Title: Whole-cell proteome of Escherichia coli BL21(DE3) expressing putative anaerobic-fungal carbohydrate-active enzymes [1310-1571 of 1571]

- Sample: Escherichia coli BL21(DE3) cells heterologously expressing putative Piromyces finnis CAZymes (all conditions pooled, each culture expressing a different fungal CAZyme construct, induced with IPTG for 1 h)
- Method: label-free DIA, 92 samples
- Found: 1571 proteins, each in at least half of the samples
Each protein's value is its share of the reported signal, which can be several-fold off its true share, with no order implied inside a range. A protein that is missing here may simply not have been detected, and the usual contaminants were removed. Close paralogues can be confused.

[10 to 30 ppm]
gene	matched_species
aas	Escherichia coli
actP	Escherichia coli
ahr	Escherichia coli
allR	Escherichia coli
alsB	Escherichia coli
ampE	Escherichia coli
aroE	Escherichia coli
aroF	Escherichia coli
aroL	Escherichia coli
astE	Escherichia coli
baeR	Escherichia coli
baeS	Escherichia coli
barA	Escherichia coli
BCR36DRAFT_124175	Piromyces finnis
BCR36DRAFT_337294	Piromyces finnis
BCR36DRAFT_343185	Piromyces finnis
BCR36DRAFT_413002	Piromyces finnis
BCR36DRAFT_586096	Piromyces finnis
BCR36DRAFT_587372	Piromyces finnis
betT	Escherichia coli
bioB	Escherichia coli
bioH	Escherichia coli
birA	Escherichia coli
bisC	Escherichia coli
btsR	Escherichia coli
cbpA	Escherichia coli
cca	Escherichia coli
cfa	Escherichia coli
chbB	Escherichia coli
chrR	Escherichia coli
clsA	Escherichia coli
cmoB	Escherichia coli
cpdA	Escherichia coli
cueO	Escherichia coli
cvrA	Escherichia coli
cyaA	Escherichia coli
cysA	Escherichia coli
dgcM	Escherichia coli
dinI	Escherichia coli
dkgB	Escherichia coli
dmlA	Escherichia coli
dsbG	Escherichia coli
dtd	Escherichia coli
dusA	Escherichia coli
edd	Escherichia coli
eutM	Escherichia coli
fabY	Escherichia coli
flgN	Escherichia coli
frmA	Escherichia coli
ftsK	Escherichia coli
ftsP	Escherichia coli
galP	Escherichia coli
garD	Escherichia coli
glnD	Escherichia coli
gltJ	Escherichia coli
gntR	Escherichia coli
gpt	Escherichia coli
gutQ	Escherichia coli
hemW	Escherichia coli
hisP	Escherichia coli
holB	Escherichia coli
hybE	Escherichia coli
ibaG	Escherichia coli
iscX	Escherichia coli
ispF	Escherichia coli
jayE	Escherichia coli
lamB	Escherichia coli
ldcA	Escherichia coli
leuD	Escherichia coli
lnt	Escherichia coli
lpxK	Escherichia coli
maa	Escherichia coli
malS	Escherichia coli
malZ	Escherichia coli
mazF	Escherichia coli
mazG	Escherichia coli
mdtK	Escherichia coli
menI	Escherichia coli
metJ	Escherichia coli
minC	Escherichia coli
mipA	Escherichia coli
mlaE	Escherichia coli
mlc	Escherichia coli
moaC	Escherichia coli
mobA	Escherichia coli
mqo	Escherichia coli
mutL	Escherichia coli
nadK	Escherichia coli
nanY	Escherichia coli
pdxY	Escherichia coli
phoQ	Escherichia coli
plsC	Escherichia coli
pmrD	Escherichia coli
pncC	Escherichia coli
pqiC	Escherichia coli
pstB	Escherichia coli
pxpC	Escherichia coli
pyrD	Escherichia coli
qmcA	Escherichia coli
queE	Escherichia coli
ratB	Escherichia coli
ravA	Escherichia coli
recJ	Escherichia coli
rhaA	Escherichia coli
ribA	Escherichia coli
rlpA	Escherichia coli
rluF	Escherichia coli
rmuC	Escherichia coli
rna	Escherichia coli
rnd	Escherichia coli
rsgA	Escherichia coli
rsmJ	Escherichia coli
sad	Escherichia coli
sdaC	Escherichia coli
slp	Escherichia coli
speA	Escherichia coli
srkA	Escherichia coli
srlD	Escherichia coli
sufC	Escherichia coli
tolA	Escherichia coli
trmL	Escherichia coli
tsaD	Escherichia coli
ttcA	Escherichia coli
tusE	Escherichia coli
uidA	Escherichia coli
waaA	Escherichia coli
wecA	Escherichia coli
xerC	Escherichia coli
xylF	Escherichia coli
yacL	Escherichia coli
yafC	Escherichia coli
yahJ	Escherichia coli
ybeY	Escherichia coli
ybhB	Escherichia coli
ybjD	Escherichia coli
ybjX	Escherichia coli
yccF	Escherichia coli
yceM	Escherichia coli
yciA	Escherichia coli
yciI	Escherichia coli
ycjY	Escherichia coli
ydcH	Escherichia coli
ydhJ	Escherichia coli
ydhQ	Escherichia coli
yeaY	Escherichia coli
yebY	Escherichia coli
yegP	Escherichia coli
yegV	Escherichia coli
yeiE	Escherichia coli
yeiQ	Escherichia coli
yeiR	Escherichia coli
ygbI	Escherichia coli
yggN	Escherichia coli
yggS	Escherichia coli
yghX	Escherichia coli
ygiB	Escherichia coli
yiaJ	Escherichia coli
yibD	Escherichia coli
yigI	Escherichia coli
yjbQ	Escherichia coli
yjiA	Escherichia coli
yjiL	Escherichia coli
ykgG	Escherichia coli
yncE	Escherichia coli
ynhG	Escherichia coli
yoaB	Escherichia coli
yoaE	Escherichia coli
ypdF	Escherichia coli
yqcA	Escherichia coli
yqgF	Escherichia coli
yqjG	Escherichia coli
yqjI	Escherichia coli
yrfG	Escherichia coli
ytfB	Escherichia coli
ytjB	Escherichia coli
zntA	Escherichia coli
zntR	Escherichia coli
zur	Escherichia coli

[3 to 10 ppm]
symbol	organism
abgB	Escherichia coli
BCR36DRAFT_355774	Piromyces finnis
bepA	Escherichia coli
bluR	Escherichia coli
copA	Escherichia coli
cusA	Escherichia coli
cusC	Escherichia coli
cutC	Escherichia coli
cysC	Escherichia coli
dnaT	Escherichia coli
dtpA	Escherichia coli
exuR	Escherichia coli
fsr	Escherichia coli
fucR	Escherichia coli
ggaR	Escherichia coli
glcE	Escherichia coli
glcF	Escherichia coli
glgX	Escherichia coli
glnG	Escherichia coli
glpF	Escherichia coli
gnsA	Escherichia coli
hha	Escherichia coli
hmp	Escherichia coli
hslR	Escherichia coli
hypB	Escherichia coli
kdsC	Escherichia coli
kgtP	Escherichia coli
lasT	Escherichia coli
lysA	Escherichia coli
malT	Escherichia coli
menF	Escherichia coli
mngR	Escherichia coli
mscM	Escherichia coli
narZ	Escherichia coli
otsB	Escherichia coli
pcm	Escherichia coli
pdxA	Escherichia coli
pncB	Escherichia coli
preA	Escherichia coli
priC	Escherichia coli
prpB	Escherichia coli
pstS	Escherichia coli
qseC	Escherichia coli
rclA	Escherichia coli
rdsA	Escherichia coli
recF	Escherichia coli
recG	Escherichia coli
rlmA	Escherichia coli
rnpA	Escherichia coli
rsmE	Escherichia coli
sapF	Escherichia coli
sbcC	Escherichia coli
slmA	Escherichia coli
sodC	Escherichia coli
speG	Escherichia coli
srlE	Escherichia coli
tamB	Escherichia coli
tatB	Escherichia coli
thpR	Escherichia coli
trmH	Escherichia coli
yafV	Escherichia coli
yajD	Escherichia coli
ybfE	Escherichia coli
ybhK	Escherichia coli
yegD	Escherichia coli
yfcG	Escherichia coli
yhdW	Escherichia coli
yidQ	Escherichia coli
ypfJ	Escherichia coli

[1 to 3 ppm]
- asnC
- chaB
- cobT
- flgL
- gsiA
- holA
- hybA
- menD
- mscK
- narY
- purF
- ratA
- ycbJ
- yhhW
- yjbB